Oryza sativa OJ1136_F03.24 (Os06g0714200 protein) [Q5Z7T2]

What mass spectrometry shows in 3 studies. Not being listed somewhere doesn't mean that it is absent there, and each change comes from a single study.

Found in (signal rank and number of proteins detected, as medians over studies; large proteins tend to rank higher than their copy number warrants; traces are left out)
• seed [no. 2900 of 6000 (1 study)]
• seedling [no. 2800 of 4200 (1 study)]

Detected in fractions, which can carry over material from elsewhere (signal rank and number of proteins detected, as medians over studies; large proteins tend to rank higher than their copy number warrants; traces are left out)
• leaf, plasma membrane [no. 140 of 2000 (1 study)]
• leaf sheath, plasma membrane [no. 230 of 1900 (1 study)]
• etiolated seedling, plasma membrane [no. 250 of 1500 (1 study)]

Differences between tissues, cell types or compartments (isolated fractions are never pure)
• seed vs leaf [Oryza sativa]: 2.1-fold lower (n=3)